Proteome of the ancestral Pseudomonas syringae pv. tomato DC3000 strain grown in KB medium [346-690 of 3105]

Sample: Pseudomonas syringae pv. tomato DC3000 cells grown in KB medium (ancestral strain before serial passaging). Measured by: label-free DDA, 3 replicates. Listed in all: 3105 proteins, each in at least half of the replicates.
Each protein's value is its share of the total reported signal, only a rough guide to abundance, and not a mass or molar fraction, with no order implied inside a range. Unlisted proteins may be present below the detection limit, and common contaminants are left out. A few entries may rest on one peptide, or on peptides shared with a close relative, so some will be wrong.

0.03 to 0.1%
Gene or accession,Accession,Protein name
alc,Q87YX4,Probable allantoicase
apeB,Q87YC5,Probable M18 family aminopeptidase 2
argC,Q889Z3,N-acetyl-gamma-glutamyl-phosphate reductase
argD1,Q885K0,Acetylornithine aminotransferase 1
atpG,Q87TT3,ATP synthase gamma chain
cyaY,Q88B06,Iron-sulfur cluster assembly protein CyaY
def1,Q88B43,Peptide deformylase 1
gcvH1,Q887L4,Glycine cleavage system H protein 1
glnS,Q87YQ1,Glutamine--tRNA ligase
glyS,Q88B35,Glycine--tRNA ligase beta subunit
hemL,Q87VY5,"Glutamate-1-semialdehyde 2,1-aminomutase"
htpX,Q885Q3,Protease HtpX
ispH,Q889E1,4-hydroxy-3-methylbut-2-enyl diphosphate reductase
kptA,Q87VZ5,Probable RNA 2'-phosphotransferase
metK,Q88AK7,S-adenosylmethionine synthase
murC,Q87WY6,UDP-N-acetylmuramate--L-alanine ligase
nusB,Q889Q5,Transcription antitermination protein NusB
opgH,Q87UY1,Glucans biosynthesis glucosyltransferase H
pepA,Q887M0,Probable cytosol aminopeptidase
ppnP,Q884R6,Pyrimidine/purine nucleoside phosphorylase
proS,Q87Y24,Proline--tRNA ligase
prs,Q888C6,Ribose-phosphate pyrophosphokinase
PSPTOA0031,PSPTOA0031,
PSPTO_0068,PSPTO_0068,
PSPTO_0071,PSPTO_0071,"Lipoprotein, putative"
PSPTO_0130,PSPTO_0130,"Uroporphyrin-III C-methyltransferase, putative"
PSPTO_0156,PSPTO_0156,DUF883 domain-containing protein
PSPTO_0162,PSPTO_0162,3-oxoadipate enol-lactone hydrolase family protein
PSPTO_0314,PSPTO_0314,"Iron ABC transporter, periplasmic iron-binding protein"
PSPTO_0345,PSPTO_0345,DUF2782 domain-containing protein
PSPTO_0385,PSPTO_0385,
PSPTO_0427,PSPTO_0427,
PSPTO_0547,PSPTO_0547,PrkA AAA domain-containing protein
PSPTO_0566,PSPTO_0566,
PSPTO_0679,PSPTO_0679,Outer membrane protein OmpW
PSPTO_0748,PSPTO_0748,non-specific serine/threonine protein kinase
PSPTO_0796,PSPTO_0796,
PSPTO_0819,PSPTO_0819,Pyrroline-5-carboxylate reductase catalytic N-terminal domain-containing protein
PSPTO_0894,PSPTO_0894,"Lipoprotein, putative"
PSPTO_0917,PSPTO_0917,
PSPTO_0929,PSPTO_0929,
PSPTO_0943,PSPTO_0943,
PSPTO_0957,PSPTO_0957,
PSPTO_0969,PSPTO_0969,
PSPTO_1070,PSPTO_1070,Lipopolysaccharide biosynthesis protein
PSPTO_1144,PSPTO_1144,"Lipoprotein, putative"
PSPTO_1150,PSPTO_1150,DUF1329 domain-containing protein
PSPTO_1197,PSPTO_1197,YebG family protein
PSPTO_1254,PSPTO_1254,
PSPTO_1288,PSPTO_1288,
PSPTO_1292,PSPTO_1292,"Glucose ABC transporter, periplasmic glucose-binding protein, putative"
PSPTO_1295,PSPTO_1295,
PSPTO_1296,PSPTO_1296,
PSPTO_1414,PSPTO_1414,
PSPTO_1433,PSPTO_1433,HTH cro/C1-type domain-containing protein
PSPTO_1481,PSPTO_1481,
PSPTO_1500,PSPTO_1500,
PSPTO_1507,PSPTO_1507,DUF4398 domain-containing protein
PSPTO_1528,PSPTO_1528,
PSPTO_1542,PSPTO_1542,
PSPTO_1677,PSPTO_1677,Dienelactone hydrolase family protein
PSPTO_1686,PSPTO_1686,
PSPTO_1696,PSPTO_1696,DUF2058 domain-containing protein
PSPTO_1708,PSPTO_1708,
PSPTO_1834,PSPTO_1834,
PSPTO_1843,PSPTO_1843,Aspartokinase
PSPTO_1859,PSPTO_1859,
PSPTO_1924,PSPTO_1924,Flagellar protein FlgN
PSPTO_1948,PSPTO_1948,"3-oxoacyl-(Acyl-carrier-protein) synthase III, putative"
PSPTO_1950,PSPTO_1950,"Flagellin FlaG, putative"
PSPTO_1951,PSPTO_1951,
PSPTO_1954,PSPTO_1954,
PSPTO_1959,PSPTO_1959,
PSPTO_1978,PSPTO_1978,
PSPTO_1980,PSPTO_1980,
PSPTO_1982,PSPTO_1982,
PSPTO_2039,PSPTO_2039,Isochorismatase family protein
PSPTO_2056,PSPTO_2056,"Membrane protein, putative"
PSPTO_2120,PSPTO_2120,"Peptidase, M20/M25/M40 family"
PSPTO_2152,PSPTO_2152,"TonB-dependent siderophore receptor, putative"
PSPTO_2215,PSPTO_2215,
PSPTO_2274,PSPTO_2274,N-acetyltransferase domain-containing protein
PSPTO_2292,PSPTO_2292,
PSPTO_2334,PSPTO_2334,Transmembrane protein
PSPTO_2507,PSPTO_2507,NAD(P)-binding domain-containing protein
PSPTO_2736,PSPTO_2736,Biotin carboxylase
PSPTO_2738,PSPTO_2738,Carboxyl transferase domain protein
PSPTO_2742,PSPTO_2742,
PSPTO_2873,PSPTO_2873,Uncharacterized protein
PSPTO_3035,PSPTO_3035,
PSPTO_3150,PSPTO_3150,Cobalamin synthesis protein/P47K family protein
PSPTO_3155,PSPTO_3155,Pyruvate ferredoxin/flavodoxin oxidoreductase family protein
PSPTO_3270,PSPTO_3270,MarB protein
PSPTO_3362,PSPTO_3362,"Acetyltransferase, GNAT family"
PSPTO_3455,PSPTO_3455,3-oxoadipate CoA-transferase
PSPTO_3461,PSPTO_3461,
PSPTO_3523,PSPTO_3523,MOSC domain protein
PSPTO_3544,PSPTO_3544,DUF4432 family protein
PSPTO_3570,PSPTO_3570,"Acetyltransferase, GNAT family"
PSPTO_3722,PSPTO_3722,Periplasmic chaperone PpiD
PSPTO_3781,PSPTO_3781,Uncharacterized protein
PSPTO_3833,PSPTO_3833,
PSPTO_3836,PSPTO_3836,Large ribosomal RNA subunit accumulation protein YceD
PSPTO_3878,PSPTO_3878,"ABC transporter, periplasmic substrate-binding protein"
PSPTO_3902,PSPTO_3902,
PSPTO_3970,PSPTO_3970,
PSPTO_3980,Q87Y32,Probable transcriptional regulatory protein PSPTO_3980
PSPTO_4115,PSPTO_4115,"Lipoprotein SlyB, putative"
PSPTO_4146,PSPTO_4146,Iron-sulfur cluster carrier protein
PSPTO_4170,PSPTO_4170,
PSPTO_4177,PSPTO_4177,2-hydroxychromene-2-carboxylate isomerase family protein
PSPTO_4192,PSPTO_4192,Transcription regulator PadR N-terminal domain-containing protein
PSPTO_4290,PSPTO_4290,
PSPTO_4304,PSPTO_4304,
PSPTO_4325,PSPTO_4325,Uncharacterized protein
PSPTO_4358,PSPTO_4358,"Oxidoreductase, FAD/FMN-binding protein"
PSPTO_4359,PSPTO_4359,Conserved domain protein
PSPTO_4368,PSPTO_4368,"Lipoprotein, putative"
PSPTO_4380,PSPTO_4380,"2,3-dihydroxy-2,3-dihydro-p-cumate dehydrogenase"
PSPTO_4451,PSPTO_4451,
PSPTO_4455,PSPTO_4455,
PSPTO_4553,PSPTO_4553,DNA-binding response regulator
PSPTO_4585,PSPTO_4585,endopeptidase La
PSPTO_4755,PSPTO_4755,MvaT DNA-binding domain-containing protein
PSPTO_4793,PSPTO_4793,"Transcriptional regulator, AsnC family"
PSPTO_4883,PSPTO_4883,"Membrane protein, putative"
PSPTO_4935,PSPTO_4935,
PSPTO_4940,PSPTO_4940,
PSPTO_4955,PSPTO_4955,
PSPTO_4958,PSPTO_4958,HAMP domain protein
PSPTO_4992,PSPTO_4992,Carbamoyltransferase family protein
PSPTO_5033,PSPTO_5033,
PSPTO_5070,PSPTO_5070,
PSPTO_5128,PSPTO_5128,
PSPTO_5170,PSPTO_5170,
PSPTO_5202,PSPTO_5202,Sel1 repeat family protein
PSPTO_5226,PSPTO_5226,Cell division protein ZapA
PSPTO_5264,PSPTO_5264,"Lipoprotein, putative"
PSPTO_5351,PSPTO_5351,"Lipoprotein, putative"
PSPTO_5380,PSPTO_5380,"Allophanate hydrolase, putative"
PSPTO_5460,PSPTO_5460,CAIB/BAIF family protein
PSPTO_5461,PSPTO_5461,glutaryl-CoA dehydrogenase (ETF)
PSPTO_5482,PSPTO_5482,Response regulator
PSPTO_5483,PSPTO_5483,
PSPTO_5607,PSPTO_5607,Probable chromosome-partitioning protein ParB
purC,Q87Y59,Phosphoribosylaminoimidazole-succinocarboxamide synthase
purM,Q885Y1,Phosphoribosylformylglycinamidine cyclo-ligase
purT,Q886V7,Formate-dependent phosphoribosylglycinamide formyltransferase
rplU,Q889F3,Large ribosomal subunit protein bL21
rplX,Q889W0,Large ribosomal subunit protein uL24
rpmJ,P61114,Large ribosomal subunit protein bL36
tgt,Q887B0,Queuine tRNA-ribosyltransferase
trpB,Q88B61,Tryptophan synthase beta chain
tyrS,Q889Y8,Tyrosine--tRNA ligase
ureB,Q87VP1,Urease subunit beta
xseB,Q889P9,Exodeoxyribonuclease 7 small subunit
zipA,Q87YY5,Cell division protein ZipA

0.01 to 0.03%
Id,Accession,Name
algB,Q88AQ2,Alginate biosynthesis transcriptional regulatory protein AlgB
argH,Q88B94,Argininosuccinate lyase
argJ,Q87WZ4,Arginine biosynthesis bifunctional protein ArgJ
aroA,Q888I3,3-phosphoshikimate 1-carboxyvinyltransferase
aspS,Q87Y31,Aspartate--tRNA(Asp/Asn) ligase
astB,Q885J6,N-succinylarginine dihydrolase
dcd,Q87XN2,dCTP deaminase
era,Q87XG2,GTPase Era
folD1,Q87YR0,Bifunctional protein FolD 1
gatA,Q87WR9,Glutamyl-tRNA(Gln) amidotransferase subunit A
gatB,Q87WR8,Aspartyl/glutamyl-tRNA(Asn/Gln) amidotransferase subunit B
gcvP,Q887L5,Glycine dehydrogenase (decarboxylating)
glgB,Q881X0,"1,4-alpha-glucan branching enzyme GlgB"
glmU,Q87TT6,Bifunctional protein GlmU
glpE,Q88A49,Thiosulfate sulfurtransferase GlpE
gshB,Q87VA4,Glutathione synthetase
hfq,Q87VJ4,RNA-binding protein Hfq
hisC,Q87WV6,Histidinol-phosphate aminotransferase
hisS,Q886Y9,Histidine--tRNA ligase
hisZ,Q87VJ8,ATP phosphoribosyltransferase regulatory subunit
hslV,Q87V01,ATP-dependent protease subunit HslV
ilvD,Q87V83,Dihydroxy-acid dehydratase
kdsA,Q886M4,2-dehydro-3-deoxyphosphooctonate aldolase
kdsB,Q87YF7,3-deoxy-manno-octulosonate cytidylyltransferase
leuS,Q87VX3,Leucine--tRNA ligase
lolA,Q87ZS6,Outer-membrane lipoprotein carrier protein
lptD,Q88A43,LPS-assembly protein LptD
maeA,Q87Y79,NAD-dependent malic enzyme
moaC,Q887P4,Cyclic pyranopterin monophosphate synthase
mqo,Q887Z4,Probable malate:quinone oxidoreductase
msbA,Q87VF3,ATP-dependent lipid A-core flippase
mscL,Q87WB2,Large-conductance mechanosensitive channel
msrB,Q885Q1,Peptide methionine sulfoxide reductase MsrB
nadA,Q87Y50,Quinolinate synthase
nuoI,Q87ZQ2,NADH-quinone oxidoreductase subunit I
phhB,Q885L1,Pterin-4-alpha-carbinolamine dehydratase
ppk,Q87UP6,Polyphosphate kinase
pqqB,Q88A81,Coenzyme PQQ synthesis protein B
proA,Q87VV6,Gamma-glutamyl phosphate reductase
proB,Q889F0,Glutamate 5-kinase
PSPTOA0032,PSPTOA0032,
PSPTOA0039,PSPTOA0039,
PSPTOA0065,PSPTOA0065,
PSPTO_0002,PSPTO_0002,
PSPTO_0043,PSPTO_0043,Cytidine/deoxycytidylate deaminase family protein
PSPTO_0076,PSPTO_0076,YicC family protein
PSPTO_0087,PSPTO_0087,"Bacterial extracellular solute-binding protein, family 5"
PSPTO_0131,PSPTO_0131,"HemY protein, putative"
PSPTO_0135,PSPTO_0135,Peptidyl-prolyl cis-trans isomerase
PSPTO_0143,PSPTO_0143,Uncharacterized protein
PSPTO_0244,PSPTO_0244,(S)-ureidoglycine aminohydrolase cupin domain-containing protein
PSPTO_0351,PSPTO_0351,"Oxidoreductase, aldo/keto reductase family"
PSPTO_0357,PSPTO_0357,
PSPTO_0361,PSPTO_0361,
PSPTO_0404,PSPTO_0404,
PSPTO_0481,PSPTO_0481,Glycine cleavage system transcriptional repressor
PSPTO_0500,PSPTO_0500,3-methylmercaptopropionyl-CoA dehydrogenase
PSPTO_0600,PSPTO_0600,HIT family protein
PSPTO_0602,PSPTO_0602,DUF805 domain-containing protein
PSPTO_0766,PSPTO_0766,"Oxidoreductase, short-chain dehydrogenase/reductase family"
PSPTO_0942,PSPTO_0942,
PSPTO_0963,PSPTO_0963,
PSPTO_0976,PSPTO_0976,Uncharacterized protein
PSPTO_0978,PSPTO_0978,Uncharacterized protein
PSPTO_1038,PSPTO_1038,Uncharacterized protein
PSPTO_1072,PSPTO_1072,"Aminotransferase, DegT/DnrJ/EryC1/StrS family"
PSPTO_1101,PSPTO_1101,
PSPTO_1164,PSPTO_1164,OmpA family protein
PSPTO_1180,PSPTO_1180,SMc04008-like domain-containing protein
PSPTO_1205,PSPTO_1205,"Ribosomal subunit interface protein, putative"
PSPTO_1207,PSPTO_1207,Iron(III) dicitrate transport protein fecA
PSPTO_1250,PSPTO_1250,Curli production assembly/transport component CsgG
PSPTO_1300,PSPTO_1300,
PSPTO_1323,PSPTO_1323,"Chemotaxis protein CheV, putative"
PSPTO_1343,PSPTO_1343,"Dipeptidase, putative"
PSPTO_1437,PSPTO_1437,
PSPTO_1608,PSPTO_1608,Glucose/Sorbosone dehydrogenase domain-containing protein
PSPTO_1635,PSPTO_1635,HicB-like antitoxin of toxin-antitoxin system domain-containing protein
PSPTO_1671,PSPTO_1671,
PSPTO_1720,PSPTO_1720,Outer membrane protein
PSPTO_1768,PSPTO_1768,"Transcriptional regulator, MarR family"
PSPTO_1783,PSPTO_1783,AAA+ ATPase domain-containing protein
PSPTO_1784,PSPTO_1784,GAF domain protein
PSPTO_1928,PSPTO_1928,
PSPTO_1952,PSPTO_1952,
PSPTO_1953,PSPTO_1953,Flagellar protein FliT
PSPTO_1979,PSPTO_1979,
PSPTO_1988,PSPTO_1988,
PSPTO_2014,PSPTO_2014,
PSPTO_2030,PSPTO_2030,"Muramoyltetrapeptide carboxypeptidase, putative"
PSPTO_2040,PSPTO_2040,
PSPTO_2115,PSPTO_2115,"VacJ lipoprotein, putative"
PSPTO_2178,PSPTO_2178,
PSPTO_2186,PSPTO_2186,
PSPTO_2275,PSPTO_2275,
PSPTO_2289,PSPTO_2289,aconitate hydratase
PSPTO_2375,PSPTO_2375,"Lipoprotein, putative"
PSPTO_2405,PSPTO_2405,
PSPTO_2548,PSPTO_2548,"ClpB protein, putative"
PSPTO_2623,PSPTO_2623,"Phenazine biosynthesis protein, PhzF family"
PSPTO_2638,PSPTO_2638,
PSPTO_2648,PSPTO_2648,Phage-related protein
PSPTO_2686,Q882E2,UPF0502 protein PSPTO_2686
PSPTO_2719,PSPTO_2719,Enoyl-CoA hydratase/isomerase family protein
PSPTO_2730,PSPTO_2730,
PSPTO_2775,PSPTO_2775,"Amino acid ABC transporter, periplasmic amino acid-binding protein"
PSPTO_2806,PSPTO_2806,Dienelactone hydrolase family protein
PSPTO_2853,PSPTO_2853,"TonB-dependent receptor, putative"
PSPTO_2973,PSPTO_2973,
PSPTO_3080,PSPTO_3080,NADH:flavin oxidoreductase / NADH oxidase family
PSPTO_3116,PSPTO_3116,Conserved domain protein
PSPTO_3148,PSPTO_3148,"Magnesium chelatase, subunit ChII, putative"
PSPTO_3162,Q880J5,Probable transcriptional regulatory protein PSPTO_3162
PSPTO_3179,PSPTO_3179,PqiB family protein
PSPTO_3353,PSPTO_3353,
PSPTO_3507,PSPTO_3507,
PSPTO_3527,Q87ZA2,Probable lipid kinase YegS-like
PSPTO_3550,PSPTO_3550,
PSPTO_3569,PSPTO_3569,DUF1652 domain-containing protein
PSPTO_3645,Q87YZ4,Nucleoid-associated protein PSPTO_3645
PSPTO_3735,PSPTO_3735,"ABC transporter, periplasmic substrate-binding protein, putative"
PSPTO_3768,PSPTO_3768,Lactonase family protein
PSPTO_3811,PSPTO_3811,
PSPTO_3857,PSPTO_3857,Acyl-coenzyme A dehydrogenase
PSPTO_3984,PSPTO_3984,Cold shock domain family protein
PSPTO_3987,PSPTO_3987,
PSPTO_4010,PSPTO_4010,Repressor protein cI
PSPTO_4024,PSPTO_4024,
PSPTO_4031,PSPTO_4031,AMP nucleosidase
PSPTO_4113,PSPTO_4113,"Lipoprotein, putative"
PSPTO_4181,PSPTO_4181,8-oxo-dGTP diphosphatase
PSPTO_4196,PSPTO_4196,
PSPTO_4219,PSPTO_4219,
PSPTO_4222,PSPTO_4222,
PSPTO_4392,PSPTO_4392,Small-conductance mechanosensitive channel
PSPTO_4396,PSPTO_4396,Corrinoid adenosyltransferase
PSPTO_4404,PSPTO_4404,
PSPTO_4412,PSPTO_4412,
PSPTO_4422,PSPTO_4422,"Lipoprotein, putative"
PSPTO_4450,PSPTO_4450,
PSPTO_4452,PSPTO_4452,Lipopolysaccharide export system ATP-binding protein LptB
PSPTO_4476,PSPTO_4476,
PSPTO_4561,PSPTO_4561,
PSPTO_4611,PSPTO_4611,Conserved domain protein
PSPTO_4813,PSPTO_4813,
PSPTO_4821,PSPTO_4821,serine-type D-Ala-D-Ala carboxypeptidase
PSPTO_4845,PSPTO_4845,Alpha-2-macroglobulin
PSPTO_4903,PSPTO_4903,"Osmotically-inducible lipoprotein OsmE, putative"
PSPTO_4959,PSPTO_4959,"Lipoprotein, putative"
PSPTO_5041,PSPTO_5041,"Dihydroorotase, multifunctional complex type"
PSPTO_5046,PSPTO_5046,Pyridoxal phosphate homeostasis protein
PSPTO_5069,PSPTO_5069,
PSPTO_5076,PSPTO_5076,Ribosomal RNA small subunit methyltransferase E
PSPTO_5121,PSPTO_5121,
PSPTO_5125,PSPTO_5125,SPOR domain-containing protein
PSPTO_5255,PSPTO_5255,
PSPTO_5260,PSPTO_5260,
PSPTO_5271,PSPTO_5271,"Histidine transporter, periplasmic histidine-binding protein"
PSPTO_5286,PSPTO_5286,Histidinol-phosphatase
PSPTO_5326,PSPTO_5326,Rhodanese-like domain protein
PSPTO_5329,PSPTO_5329,Carboxyl-terminal protease family protein
PSPTO_5341,PSPTO_5341,AsmA domain-containing protein
PSPTO_5343,Q87UF5,Probable Fe(2+)-trafficking protein
PSPTO_5358,PSPTO_5358,"Amino acid ABC transporter, periplasmic amino acid-binding protein"
PSPTO_5381,PSPTO_5381,Biotin carboxylase
PSPTO_5388,PSPTO_5388,"Stability cassette protein, putative"
PSPTO_5394,PSPTO_5394,Carbon-nitrogen hydrolase family protein
PSPTO_5402,PSPTO_5402,MutT/nudix family protein
PSPTO_5404,PSPTO_5404,Potassium binding protein Kbp
PSPTO_5422,PSPTO_5422,FHA domain protein
PSPTO_5466,PSPTO_5466,YjiS-like domain-containing protein
PSPTO_5472,PSPTO_5472,DNA-binding protein HU family
PSPTO_5499,PSPTO_5499,
PSPTO_5505,PSPTO_5505,"Transcriptional regulator, putative"
PSPTO_5640,PSPTO_5640,DUF4174 domain-containing protein
PSPTO_B0020,PSPTO_B0020,Uncharacterized protein
PSPTO_B0021,PSPTO_B0021,AAA domain-containing protein
purH,Q87VR9,Bifunctional purine biosynthesis protein PurH
pyrB,Q87V99,Aspartate carbamoyltransferase catalytic subunit
rlmB,Q87VK2,23S rRNA (guanosine-2'-O-)-methyltransferase RlmB
rpiA,Q87UK7,Ribose-5-phosphate isomerase A
rpmE2,Q87XJ5,Large ribosomal subunit protein bL31B
serC,Q885T5,Phosphoserine aminotransferase
tmk,Q87YH1,Thymidylate kinase
tolB,Q87Y40,Tol-Pal system protein TolB
tpiA,Q87WQ1,Triosephosphate isomerase
trpS,Q87WW4,Tryptophan--tRNA ligase
ubiG,Q885T9,Ubiquinone biosynthesis O-methyltransferase